upp-1 (Uridine and thymidine phosphorylase) in Caenorhabditis elegans

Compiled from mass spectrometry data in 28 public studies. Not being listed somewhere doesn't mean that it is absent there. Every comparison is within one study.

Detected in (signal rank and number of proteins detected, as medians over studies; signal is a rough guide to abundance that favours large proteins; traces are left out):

whole body	rank 800 of 5100 (9 studies, middle half 750 to 1000)
L4 larva	rank 850 of 3800 (2 studies, 760 to 950)
young adult	rank 1000 of 5200 (2 studies, 960 to 1100)
larva	rank 890 of 3300 (1 study)
whole animal	rank 1200 of 4700 (4 studies, 1000 to 1300)
embryo	rank 750 of 1900 (1 study)
dauer larva	rank 1100 of 3100 (1 study)
whole organism	rank 1400 of 4100 (6 studies, 700 to 2400)
gravid adult	rank 1300 of 3400 (1 study)
adult worm	rank 1100 of 2100 (1 study)

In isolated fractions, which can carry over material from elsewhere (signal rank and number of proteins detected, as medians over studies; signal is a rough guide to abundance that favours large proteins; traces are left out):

whole-animal lysate, insoluble fraction	rank 500 of 2700 (1 study)
whole animal, insoluble fraction	rank 1000 of 3900 (1 study)
whole-animal lysate, soluble fraction	rank 1100 of 4000 (1 study)

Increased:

single whole aged Caenorhabditis elegans worms; mobility class C vs mobility class A: 1.6-fold (n=10)
single whole aged Caenorhabditis elegans worms; mobility class C vs mobility class B: 1.7-fold (n=10)
whole adult C. elegans worms; day 5 vs day 1 of adulthood, wild type: 1.9-fold (n=4)
whole adult C. elegans worms; daf-2(e1370) vs wild type, both at day 15 of adulthood: 1.7-fold (n=4)

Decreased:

single whole adult Caenorhabditis elegans worms; adult day 5 vs adult day 1: 1.9-fold (n=11)
insoluble protein aggregates from Caenorhabditis elegans; day 6 vs day 0, wild type: 1.7-fold (n=3)
whole adult C. elegans worms; day 15 vs day 1 of adulthood, wild type: 1.7-fold (n=4)

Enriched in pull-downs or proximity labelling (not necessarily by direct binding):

antiserum co-immunoprecipitations from lysate of mixed-stage Caenorhabditis elegans worms; Sip1 pull-down vs pre-immune serum control, at 20 °C: quantified only in Sip1 20 °C (n=3)
antiserum co-immunoprecipitations from lysate of mixed-stage Caenorhabditis elegans worms; Hsp16.2 pull-down vs pre-immune serum control, at 20 °C: quantified only in Hsp16.2 20 °C (n=3)